# PF3D7_1407200 (t-SNARE coiled-coil homology domain-containing protein), Plasmodium falciparum

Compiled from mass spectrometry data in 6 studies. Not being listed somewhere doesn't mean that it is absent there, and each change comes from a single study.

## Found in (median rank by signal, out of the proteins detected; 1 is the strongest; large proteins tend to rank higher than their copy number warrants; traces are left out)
- gametocytes | #990 of 4300 (1 study)
- cultured cells | #1300 of 3800 (2 studies, 780 to 1700)
- stage V gametocytes | #1200 of 2300 (1 study)
- asexual blood stage (Plasmodium falciparum with Homo sapiens) | #2100 of 5900 (1 study)
- cultured cells (Plasmodium falciparum with Homo sapiens) | #1800 of 2600 (1 study)

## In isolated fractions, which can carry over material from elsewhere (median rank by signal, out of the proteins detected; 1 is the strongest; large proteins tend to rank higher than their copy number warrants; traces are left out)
- gametocytes, 25-35% sucrose fraction | #87 of 1600 (1 study)
- gametocytes, 35-45% sucrose fraction | #370 of 1700 (1 study)
- gametocytes, 45-60% sucrose fraction | #410 of 1700 (1 study)